## Chlamydomonas reinhardtii ATPD (ATP synthase delta chain, chloroplastic) [Q42687]

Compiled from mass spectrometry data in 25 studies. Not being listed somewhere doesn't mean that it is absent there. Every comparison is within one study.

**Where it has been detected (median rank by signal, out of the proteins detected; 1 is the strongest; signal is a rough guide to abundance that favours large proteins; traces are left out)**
- cultured cells	no. 160 of 2300 (21 studies, middle half 110 to 180)

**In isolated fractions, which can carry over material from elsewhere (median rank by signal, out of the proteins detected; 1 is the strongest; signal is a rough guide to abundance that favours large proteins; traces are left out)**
- chloroplasts, low-density membrane	no. 14 of 210 (1 study)
- cultured cells, thylakoid membranes	no. 44 of 1300 (1 study)
- chloroplasts, thylakoid membranes	no. 39 of 380 (1 study)
- thylakoids, BN-PAGE gel region	no. 69 of 820 (1 study)
- cultured cells, thylakoids	no. 110 of 2200 (1 study)
- cultured cells, membranes	no. 400 of 1800 (1 study)